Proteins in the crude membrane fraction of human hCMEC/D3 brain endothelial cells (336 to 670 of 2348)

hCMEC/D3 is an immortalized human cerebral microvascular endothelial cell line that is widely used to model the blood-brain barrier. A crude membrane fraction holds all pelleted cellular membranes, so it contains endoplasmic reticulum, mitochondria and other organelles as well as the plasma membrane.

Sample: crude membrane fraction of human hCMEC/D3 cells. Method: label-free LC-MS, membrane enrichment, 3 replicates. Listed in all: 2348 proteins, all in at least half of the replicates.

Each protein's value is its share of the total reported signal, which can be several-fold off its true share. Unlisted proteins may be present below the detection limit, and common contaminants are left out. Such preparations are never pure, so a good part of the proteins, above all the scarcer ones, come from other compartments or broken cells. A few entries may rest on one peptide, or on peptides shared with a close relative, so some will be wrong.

336. RPL17 (Large ribosomal subunit protein uL22) [0.055%]
337. SLC25A1 (Tricarboxylate transport protein, mitochondrial) [0.055%]
338. TCP1 (T-complex protein 1 subunit alpha) [0.055%]
339. HNRNPA1 (Heterogeneous nuclear ribonucleoprotein A1) [0.055%]
340. CCT5 (T-complex protein 1 subunit epsilon) [0.054%]
341. TOMM70 (Mitochondrial import receptor subunit TOM70) [0.054%]
342. LMAN2 (Vesicular integral-membrane protein VIP36) [0.054%]
343. ATP5F1D (ATP synthase F(1) complex subunit delta, mitochondrial) [0.054%]
344. GNS (N-acetylglucosamine-6-sulfatase) [0.054%]
345. CAPZB (F-actin-capping protein subunit beta) [0.053%]
346. MYL12A (Myosin regulatory light chain 12A) [0.053%]
347. AK2 (Adenylate kinase 2, mitochondrial) [0.052%]
348. JUP (Junction plakoglobin) [0.052%]
349. TPM3 (Tropomyosin alpha-3 chain) [0.052%]
350. PTTG1IP (Pituitary tumor-transforming gene 1 protein-interacting protein) [0.051%]
351. MTDH (Protein LYRIC) [0.051%]
352. ANXA3 (Annexin A3) [0.051%]
353. OGDH (2-oxoglutarate dehydrogenase complex component E1) [0.051%]
354. HNRNPA2B1 (Heterogeneous nuclear ribonucleoproteins A2/B1) [0.051%]
355. DECR1 (2,4-dienoyl-CoA reductase [(3E)-enoyl-CoA-producing], mitochondrial) [0.051%]
356. OPA1 (Dynamin-like GTPase OPA1, mitochondrial) [0.05%]
357. UBA1 (Ubiquitin-like modifier-activating enzyme 1) [0.05%]
358. ARF4 (ADP-ribosylation factor 4) [0.05%]
359. ACADVL (Very long-chain specific acyl-CoA dehydrogenase, mitochondrial) [0.05%]
360. CTSA (Lysosomal protective protein) [0.05%]
361. ACSL4 (Long-chain-fatty-acid--CoA ligase 4) [0.05%]
362. CYB5A (Cytochrome b5) [0.05%]
363. VPS35 (Vacuolar protein sorting-associated protein 35) [0.049%]
364. RPL18A (Large ribosomal subunit protein eL20) [0.049%]
365. GPD2 (Glycerol-3-phosphate dehydrogenase, mitochondrial) [0.049%]
366. RAB14 (Ras-related protein Rab-14) [0.049%]
367. NRAS (GTPase NRas) [0.048%]
368. RPS3A (Small ribosomal subunit protein eS1) [0.048%]
369. TKT (Transketolase) [0.048%]
370. NDUFA4 (Cytochrome c oxidase subunit NDUFA4) [0.048%]
371. RPS2 (Small ribosomal subunit protein uS5) [0.048%]
372. RAB23 (Ras-related protein Rab-23) [0.047%]
373. MLEC (Malectin) [0.047%]
374. ERO1A (ERO1-like protein alpha) [0.047%]
375. CNP (2',3'-cyclic-nucleotide 3'-phosphodiesterase) [0.047%]
376. STXBP3 (Syntaxin-binding protein 3) [0.047%]
377. CHCHD3 (MICOS complex subunit MIC19) [0.047%]
378. SEC11A (Signal peptidase complex catalytic subunit SEC11A) [0.047%]
379. ACTR3 (Actin-related protein 3) [0.047%]
380. RPL31 (Large ribosomal subunit protein eL31) [0.047%]
381. DBN1 (Drebrin) [0.047%]
382. REEP5 (Receptor expression-enhancing protein 5) [0.046%]
383. RPS7 (Small ribosomal subunit protein eS7) [0.046%]
384. RPS5 (Small ribosomal subunit protein uS7) [0.046%]
385. M6PR (Cation-dependent mannose-6-phosphate receptor) [0.046%]
386. DPM1 (Dolichol-phosphate mannosyltransferase subunit 1) [0.046%]
387. SEPTIN2 (Septin-2) [0.046%]
388. THY1 (Thy-1 membrane glycoprotein) [0.046%]
389. BCAP31 (B-cell receptor-associated protein 31) [0.046%]
390. EEF1G (Elongation factor 1-gamma) [0.046%]
391. TECR (Very-long-chain enoyl-CoA reductase) [0.045%]
392. NNT (NAD(P) transhydrogenase, mitochondrial) [0.045%]
393. RRAS (Ras-related protein R-Ras) [0.045%]
394. IDH2 (Isocitrate dehydrogenase [NADP], mitochondrial) [0.045%]
395. PICALM (Phosphatidylinositol-binding clathrin assembly protein) [0.045%]
396. NIBAN1 (Protein Niban 1) [0.044%]
397. VAPB (Vesicle-associated membrane protein-associated protein B/C) [0.044%]
398. ALDH2 (Aldehyde dehydrogenase, mitochondrial) [0.044%]
399. CD99 (CD99 antigen) [0.044%]
400. SCFD1 (Sec1 family domain-containing protein 1) [0.044%]
401. DNAJB11 (DnaJ homolog subfamily B member 11) [0.044%]
402. RAB10 (Ras-related protein Rab-10) [0.044%]
403. ATP6V1E1 (V-type proton ATPase subunit E 1) [0.044%]
404. CD81 (CD81 antigen) [0.044%]
405. RPL3 (Large ribosomal subunit protein uL3) [0.044%]
406. AP2A2 (AP-2 complex subunit alpha-2) [0.043%]
407. GPNMB (Transmembrane glycoprotein NMB) [0.043%]
408. KPNB1 (Importin subunit beta-1) [0.043%]
409. ANXA4 (Annexin A4) [0.043%]
410. RPS12 (Small ribosomal subunit protein eS12) [0.043%]
411. CCT6A (T-complex protein 1 subunit zeta) [0.043%]
412. IMPDH2 (Inosine-5'-monophosphate dehydrogenase 2) [0.043%]
413. MYDGF (Myeloid-derived growth factor) [0.043%]
414. OCIAD1 (OCIA domain-containing protein 1) [0.042%]
415. GNA11 (Guanine nucleotide-binding protein subunit alpha-11) [0.042%]
416. STT3A (Dolichyl-diphosphooligosaccharide--protein glycosyltransferase subunit STT3A) [0.042%]
417. PLP2 (Proteolipid protein 2) [0.042%]
418. DPP4 (Dipeptidyl peptidase 4) [0.042%]
419. RAB5C (Ras-related protein Rab-5C) [0.042%]
420. CCT7 (T-complex protein 1 subunit eta) [0.042%]
421. SYPL1 (Synaptophysin-like protein 1) [0.042%]
422. ERP44 (Endoplasmic reticulum resident protein 44) [0.042%]
423. SUCLG2 (Succinate--CoA ligase [GDP-forming] subunit beta, mitochondrial) [0.041%]
424. PTK7 (Inactive tyrosine-protein kinase 7) [0.041%]
425. CAP1 (Adenylyl cyclase-associated protein 1) [0.041%]
426. TGM2 (Protein-glutamine gamma-glutamyltransferase 2) [0.041%]
427. TM9SF2 (Transmembrane 9 superfamily member 2) [0.041%]
428. TOMM40 (Mitochondrial import receptor subunit TOM40 homolog) [0.041%]
429. MAOA (Amine oxidase [flavin-containing] A) [0.041%]
430. PDIA5 (Protein disulfide-isomerase A5) [0.041%]
431. HLA-H (Putative HLA class I histocompatibility antigen, alpha chain H) [0.041%]
432. NPC2 (NPC intracellular cholesterol transporter 2) [0.041%]
433. ACAA2 (3-ketoacyl-CoA thiolase, mitochondrial) [0.041%]
434. MIF (Macrophage migration inhibitory factor) [0.04%]
435. HM13 (Signal peptide peptidase) [0.04%]
436. GLB1 (Beta-galactosidase) [0.04%]
437. RPL5 (Large ribosomal subunit protein uL18) [0.04%]
438. EHD1 (EH domain-containing protein 1) [0.04%]
439. RAB21 (Ras-related protein Rab-21) [0.04%]
440. SNAP23 (Synaptosomal-associated protein 23) [0.04%]
441. TSPO (Translocator protein) [0.039%]
442. CALD1 (Caldesmon) [0.039%]
443. IDH3A (Isocitrate dehydrogenase [NAD] subunit alpha, mitochondrial) [0.039%]
444. EPRS1 (Bifunctional glutamate/proline--tRNA ligase) [0.039%]
445. RPL35A (Large ribosomal subunit protein eL33) [0.039%]
446. TMEM33 (Transmembrane protein 33) [0.039%]
447. SAMM50 (Sorting and assembly machinery component 50 homolog) [0.039%]
448. SEC61B (Protein transport protein Sec61 subunit beta) [0.039%]
449. TPM4 (Tropomyosin alpha-4 chain) [0.039%]
450. TMED7 (Transmembrane emp24 domain-containing protein 7) [0.038%]
451. RPS10 (Small ribosomal subunit protein eS10) [0.038%]
452. ACAD9 (Complex I assembly factor ACAD9, mitochondrial) [0.038%]
453. WDR1 (WD repeat-containing protein 1) [0.038%]
454. PCBP2 (Poly(rC)-binding protein 2) [0.038%]
455. EPB41L2 (Band 4.1-like protein 2) [0.038%]
456. COPG1 (Coatomer subunit gamma-1) [0.038%]
457. SEPTIN7 (Septin-7) [0.038%]
458. IARS1 (Isoleucine--tRNA ligase, cytoplasmic) [0.037%]
459. FAF2 (FAS-associated factor 2) [0.037%]
460. HSP90AA1 (Heat shock protein HSP 90-alpha) [0.037%]
461. SUCLG1 (Succinate--CoA ligase [ADP/GDP-forming] subunit alpha, mitochondrial) [0.037%]
462. GDI2 (Rab GDP dissociation inhibitor beta) [0.037%]
463. TM9SF3 (Transmembrane 9 superfamily member 3) [0.037%]
464. EPHX1 (Epoxide hydrolase 1) [0.037%]
465. DLAT (Dihydrolipoyllysine-residue acetyltransferase component of pyruvate dehydrogenase complex, mitochondrial) [0.037%]
466. NSDHL (Sterol-4-alpha-carboxylate 3-dehydrogenase, decarboxylating) [0.037%]
467. AK3 (GTP:AMP phosphotransferase AK3, mitochondrial) [0.037%]
468. ME2 (NAD-dependent malic enzyme, mitochondrial) [0.037%]
469. GPX8 (Probable glutathione peroxidase 8) [0.037%]
470. RAB32 (Ras-related protein Rab-32) [0.037%]
471. RPS6 (Small ribosomal subunit protein eS6) [0.037%]
472. OAT (Ornithine aminotransferase, mitochondrial) [0.037%]
473. CD151 (CD151 antigen) [0.036%]
474. VCL (Vinculin) [0.036%]
475. ARPC4 (Actin-related protein 2/3 complex subunit 4) [0.036%]
476. CLTA (Clathrin light chain A) [0.036%]
477. SET (Protein SET) [0.036%]
478. DDX3X (ATP-dependent RNA helicase DDX3X) [0.036%]
479. RAP2B (Ras-related protein Rap-2b) [0.036%]
480. AP2M1 (AP-2 complex subunit mu) [0.036%]
481. SLC16A1 (Monocarboxylate transporter 1) [0.036%]
482. YWHAG (14-3-3 protein gamma) [0.036%]
483. ANXA7 (Annexin A7) [0.035%]
484. TIMM44 (Mitochondrial import inner membrane translocase subunit TIM44) [0.035%]
485. HIBADH (3-hydroxyisobutyrate dehydrogenase, mitochondrial) [0.035%]
486. TCIRG1 (V-type proton ATPase 116 kDa subunit a 3) [0.035%]
487. LNPEP (Leucyl-cystinyl aminopeptidase) [0.035%]
488. ATP5MF (ATP synthase F(0) complex subunit f, mitochondrial) [0.035%]
489. RAN (GTP-binding nuclear protein Ran) [0.035%]
490. RPS23 (Small ribosomal subunit protein uS12) [0.035%]
491. LAMTOR3 (Ragulator complex protein LAMTOR3) [0.035%]
492. ABHD12 (Lysophosphatidylserine lipase ABHD12) [0.035%]
493. GNAI3 (Guanine nucleotide-binding protein G(i) subunit alpha-3) [0.034%]
494. RHOG (Rho-related GTP-binding protein RhoG) [0.034%]
495. YWHAB (14-3-3 protein beta/alpha) [0.034%]
496. YWHAQ (14-3-3 protein theta) [0.034%]
497. ABCC1 (Multidrug resistance-associated protein 1) [0.034%]
498. PODXL (Podocalyxin) [0.034%]
499. PDLIM1 (PDZ and LIM domain protein 1) [0.034%]
500. KHSRP (Far upstream element-binding protein 2) [0.034%]
501. CPNE3 (Copine-3) [0.034%]
502. RPS25 (Small ribosomal subunit protein eS25) [0.033%]
503. AGPS (Alkyldihydroxyacetonephosphate synthase, peroxisomal) [0.033%]
504. CAND1 (Cullin-associated NEDD8-dissociated protein 1) [0.033%]
505. SEPTIN9 (Septin-9) [0.033%]
506. EIF4A1 (Eukaryotic initiation factor 4A-I) [0.033%]
507. SLC1A5 (Neutral amino acid transporter B(0)) [0.033%]
508. ERLIN1 (Erlin-1) [0.033%]
509. ABHD10 (Palmitoyl-protein thioesterase ABHD10, mitochondrial) [0.033%]
510. STT3B (Dolichyl-diphosphooligosaccharide--protein glycosyltransferase subunit STT3B) [0.033%]
511. NDUFA8 (NADH dehydrogenase [ubiquinone] 1 alpha subcomplex subunit 8) [0.033%]
512. SUCLA2 (Succinate--CoA ligase [ADP-forming] subunit beta, mitochondrial) [0.033%]
513. LARS1 (Leucine--tRNA ligase, cytoplasmic) [0.033%]
514. ITGA6 (Integrin alpha-6) [0.033%]
515. ARPC2 (Actin-related protein 2/3 complex subunit 2) [0.033%]
516. CD109 (CD109 antigen) [0.033%]
517. DARS1 (Aspartate--tRNA ligase, cytoplasmic) [0.033%]
518. CAPZA1 (F-actin-capping protein subunit alpha-1) [0.032%]
519. RPL19 (Large ribosomal subunit protein eL19) [0.032%]
520. SFXN1 (Sideroflexin-1) [0.032%]
521. SPCS3 (Signal peptidase complex subunit 3) [0.032%]
522. CDH2 (Cadherin-2) [0.032%]
523. SEC63 (Translocation protein SEC63 homolog) [0.032%]
524. GLS (Glutaminase kidney isoform, mitochondrial) [0.032%]
525. ARF6 (ADP-ribosylation factor 6) [0.032%]
526. DHX9 (ATP-dependent RNA helicase A) [0.032%]
527. COLGALT1 (Procollagen galactosyltransferase 1) [0.032%]
528. ERLIN2 (Erlin-2) [0.031%]
529. RPL11 (Large ribosomal subunit protein uL5) [0.031%]
530. COX5B (Cytochrome c oxidase subunit 5B, mitochondrial) [0.031%]
531. RPL10 (Large ribosomal subunit protein uL16) [0.031%]
532. PI4K2A (Phosphatidylinositol 4-kinase type 2-alpha) [0.031%]
533. COPB2 (Coatomer subunit beta') [0.031%]
534. RDH11 (Retinol dehydrogenase 11) [0.031%]
535. ARL8B (ADP-ribosylation factor-like protein 8B) [0.031%]
536. SOD1 (Superoxide dismutase [Cu-Zn]) [0.031%]
537. CSE1L (Exportin-2) [0.031%]
538. GALNT2 (Polypeptide N-acetylgalactosaminyltransferase 2) [0.03%]
539. CLIC1 (Chloride intracellular channel protein 1) [0.03%]
540. RPL36 (Large ribosomal subunit protein eL36) [0.03%]
541. RAB27A (Ras-related protein Rab-27A) [0.03%]
542. AP1B1 (AP-1 complex subunit beta-1) [0.03%]
543. ASAH1 (Acid ceramidase) [0.03%]
544. EHD4 (EH domain-containing protein 4) [0.03%]
545. CAT (Catalase) [0.03%]
546. NDUFA5 (NADH dehydrogenase [ubiquinone] 1 alpha subcomplex subunit 5) [0.03%]
547. P4HA1 (Prolyl 4-hydroxylase subunit alpha-1) [0.03%]
548. GNA13 (Guanine nucleotide-binding protein subunit alpha-13) [0.029%]
549. TUBB4B (Tubulin beta-4B chain) [0.029%]
550. HSPB1 (Heat shock protein beta-1) [0.029%]
551. ADAM9 (Disintegrin and metalloproteinase domain-containing protein 9) [0.029%]
552. NME2 (Nucleoside diphosphate kinase B) [0.029%]
553. TAP1 (Antigen peptide transporter 1) [0.029%]
554. ESYT2 (Extended synaptotagmin-2) [0.029%]
555. CLIC4 (Chloride intracellular channel protein 4) [0.029%]
556. TRAM1 (Translocating chain-associated membrane protein 1) [0.029%]
557. NDUFA9 (NADH dehydrogenase [ubiquinone] 1 alpha subcomplex subunit 9, mitochondrial) [0.029%]
558. RFTN1 (Raftlin) [0.029%]
559. PPA2 (Inorganic pyrophosphatase 2, mitochondrial) [0.029%]
560. GFM1 (Elongation factor G, mitochondrial) [0.029%]
561. SNTB2 (Beta-2-syntrophin) [0.029%]
562. EGFR (Epidermal growth factor receptor) [0.029%]
563. TMCO1 (Calcium load-activated calcium channel) [0.028%]
564. MAGT1 (Dolichyl-diphosphooligosaccharide--protein glycosyltransferase subunit MAGT1) [0.028%]
565. PRDX2 (Peroxiredoxin-2) [0.028%]
566. NDUFV1 (NADH dehydrogenase [ubiquinone] flavoprotein 1, mitochondrial) [0.028%]
567. CISD2 (CDGSH iron-sulfur domain-containing protein 2) [0.028%]
568. NCLN (BOS complex subunit NCLN) [0.028%]
569. FKBP2 (Peptidyl-prolyl cis-trans isomerase FKBP2) [0.028%]
570. PNPT1 (Polyribonucleotide nucleotidyltransferase 1, mitochondrial) [0.028%]
571. TPD52L2 (Tumor protein D54) [0.028%]
572. TMEM214 (Transmembrane protein 214) [0.028%]
573. PABPC1 (Polyadenylate-binding protein 1) [0.028%]
574. PGRMC1 (Membrane-associated progesterone receptor component 1) [0.028%]
575. RPL38 (Large ribosomal subunit protein eL38) [0.027%]
576. TMTC3 (Protein O-mannosyl-transferase TMTC3) [0.027%]
577. RPL26 (Large ribosomal subunit protein uL24) [0.027%]
578. SEPTIN11 (Septin-11) [0.027%]
579. PLS3 (Plastin-3) [0.027%]
580. GALNT7 (N-acetylgalactosaminyltransferase 7) [0.027%]
581. RPS9 (Small ribosomal subunit protein uS4) [0.027%]
582. RPS17 (Small ribosomal subunit protein eS17) [0.027%]
583. PDCD6IP (Programmed cell death 6-interacting protein) [0.027%]
584. TOMM22 (Mitochondrial import receptor subunit TOM22 homolog) [0.027%]
585. LETM1 (Mitochondrial proton/calcium exchanger protein) [0.027%]
586. SEC23A (Protein transport protein Sec23A) [0.027%]
587. MBOAT7 (Membrane-bound acylglycerophosphatidylinositol O-acyltransferase MBOAT7) [0.027%]
588. HCCS (Holocytochrome c-type synthase) [0.026%]
589. NDUFV2 (NADH dehydrogenase [ubiquinone] flavoprotein 2, mitochondrial) [0.026%]
590. HNRNPD (Heterogeneous nuclear ribonucleoprotein D0) [0.026%]
591. ABCE1 (ATP-binding cassette sub-family E member 1) [0.026%]
592. STX12 (Syntaxin-12) [0.026%]
593. RAB6A (Ras-related protein Rab-6A) [0.026%]
594. HLA-C (HLA class I histocompatibility antigen, C alpha chain) [0.026%]
595. RPL23 (Large ribosomal subunit protein uL14) [0.026%]
596. TPM1 (Tropomyosin alpha-1 chain) [0.026%]
597. ILF3 (Interleukin enhancer-binding factor 3) [0.026%]
598. CYFIP1 (Cytoplasmic FMR1-interacting protein 1) [0.026%]
599. ILF2 (Interleukin enhancer-binding factor 2) [0.026%]
600. UFL1 (E3 UFM1-protein ligase 1) [0.026%]
601. RPS20 (Small ribosomal subunit protein uS10) [0.026%]
602. TSFM (Elongation factor Ts, mitochondrial) [0.025%]
603. UQCRFS1 (Cytochrome b-c1 complex subunit Rieske, mitochondrial) [0.025%]
604. NCSTN (Nicastrin) [0.025%]
605. CTTN (Src substrate cortactin) [0.025%]
606. CAVIN2 (Caveolae-associated protein 2) [0.025%]
607. RPL29 (Large ribosomal subunit protein eL29) [0.025%]
608. RAB34 (Ras-related protein Rab-34) [0.025%]
609. CPT1A (Carnitine O-palmitoyltransferase 1, liver isoform) [0.025%]
610. ACLY (ATP-citrate synthase) [0.025%]
611. TRAP1 (Heat shock protein 75 kDa, mitochondrial) [0.025%]
612. RTN3 (Reticulon-3) [0.025%]
613. LAMTOR5 (Ragulator complex protein LAMTOR5) [0.024%]
614. GET3 (ATPase GET3) [0.024%]
615. YWHAH (14-3-3 protein eta) [0.024%]
616. P4HA2 (Prolyl 4-hydroxylase subunit alpha-2) [0.024%]
617. NMES1 (Normal mucosa of esophagus-specific gene 1 protein) [0.024%]
618. ATP6V1H (V-type proton ATPase subunit H) [0.024%]
619. SCAMP3 (Secretory carrier-associated membrane protein 3) [0.024%]
620. CISD1 (CDGSH iron-sulfur domain-containing protein 1) [0.024%]
621. ECE1 (Endothelin-converting enzyme 1) [0.024%]
622. PFKP (ATP-dependent 6-phosphofructokinase, platelet type) [0.024%]
623. MYO6 (Unconventional myosin-VI) [0.024%]
624. RARS1 (Arginine--tRNA ligase, cytoplasmic) [0.024%]
625. ADGRE5 (Adhesion G protein-coupled receptor E5) [0.024%]
626. AFG3L2 (Mitochondrial inner membrane m-AAA protease component AFG3L2) [0.024%]
627. RPL35 (Large ribosomal subunit protein uL29) [0.024%]
628. EZR (Ezrin) [0.024%]
629. AP1G1 (AP-1 complex subunit gamma-1) [0.024%]
630. ACOX1 (Peroxisomal acyl-coenzyme A oxidase 1) [0.024%]
631. ATP6AP1 (V-type proton ATPase subunit S1) [0.024%]
632. RALA (Ras-related protein Ral-A) [0.023%]
633. PLOD1 (Procollagen-lysine,2-oxoglutarate 5-dioxygenase 1) [0.023%]
634. WDFY1 (WD repeat and FYVE domain-containing protein 1) [0.023%]
635. PLOD3 (Multifunctional procollagen lysine hydroxylase and glycosyltransferase LH3) [0.023%]
636. PRDX6 (Peroxiredoxin-6) [0.023%]
637. ACAA1 (3-ketoacyl-CoA thiolase, peroxisomal) [0.023%]
638. NPEPPS (Puromycin-sensitive aminopeptidase) [0.023%]
639. GSTP1 (Glutathione S-transferase P) [0.023%]
640. PTPN1 (Tyrosine-protein phosphatase non-receptor type 1) [0.023%]
641. PBXIP1 (Pre-B-cell leukemia transcription factor-interacting protein 1) [0.023%]
642. NDUFS2 (NADH dehydrogenase [ubiquinone] iron-sulfur protein 2, mitochondrial) [0.023%]
643. SSR3 (Translocon-associated protein subunit gamma) [0.023%]
644. EEF1D (Elongation factor 1-delta) [0.023%]
645. HP1BP3 (Heterochromatin protein 1-binding protein 3) [0.023%]
646. PSME1 (Proteasome activator complex subunit 1) [0.023%]
647. ATP5MG (ATP synthase F(0) complex subunit g, mitochondrial) [0.023%]
648. GSTK1 (Glutathione S-transferase kappa 1) [0.023%]
649. ENG (Endoglin) [0.023%]
650. ATP6V1C1 (V-type proton ATPase subunit C 1) [0.023%]
651. ITPR3 (Inositol 1,4,5-trisphosphate-gated calcium channel ITPR3) [0.023%]
652. RRAS2 (Ras-related protein R-Ras2) [0.022%]
653. ARF1 (ADP-ribosylation factor 1) [0.022%]
654. ARL1 (ADP-ribosylation factor-like protein 1) [0.022%]
655. TRPV2 (Transient receptor potential cation channel subfamily V member 2) [0.022%]
656. PTGES3 (Prostaglandin E synthase 3) [0.022%]
657. ATP6V1G1 (V-type proton ATPase subunit G 1) [0.022%]
658. ACTR2 (Actin-related protein 2) [0.022%]
659. NPTN (Neuroplastin) [0.022%]
660. DPYSL2 (Dihydropyrimidinase-related protein 2) [0.022%]
661. CYP51A1 (Lanosterol 14-alpha demethylase) [0.022%]
662. GRN (Progranulin) [0.022%]
663. OXCT1 (Succinyl-CoA:3-ketoacid coenzyme A transferase 1, mitochondrial) [0.022%]
664. SYNCRIP (Heterogeneous nuclear ribonucleoprotein Q) [0.022%]
665. EIF2S3 (Eukaryotic translation initiation factor 2 subunit 3) [0.022%]
666. TXNDC12 (Thioredoxin domain-containing protein 12) [0.022%]
667. FAM3C (Protein FAM3C) [0.022%]
668. RPS19 (Small ribosomal subunit protein eS19) [0.022%]
669. GNAI1 (Guanine nucleotide-binding protein G(i) subunit alpha-1) [0.022%]
670. RPL28 (Large ribosomal subunit protein eL28) [0.022%]